**Zkscan1, Zinc finger protein with KRAB and SCAN domains 1 in Rattus norvegicus**

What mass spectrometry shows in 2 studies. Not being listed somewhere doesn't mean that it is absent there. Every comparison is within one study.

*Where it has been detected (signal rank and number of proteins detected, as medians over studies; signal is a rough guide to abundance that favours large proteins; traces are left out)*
INS-1 cells — rank 2000 of 5000 (1 study)
INS-1E cells — rank 4000 of 10000 (1 study)

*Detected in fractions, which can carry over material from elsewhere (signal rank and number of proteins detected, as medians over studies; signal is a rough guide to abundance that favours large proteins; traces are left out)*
INS-1E cells, nucleus — rank 2500 of 9300 (1 study)

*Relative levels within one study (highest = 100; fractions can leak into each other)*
fractions of INS-1E cells: nucleus 100, membranes 58, whole 42, cytoplasm 32

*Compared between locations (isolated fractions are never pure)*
Rattus norvegicus INS-1E cells | cytoplasm vs total lysate | 1.7x lower (n=3)
Rattus norvegicus INS-1E cells | nucleus vs total lysate | 2.1x higher (n=3)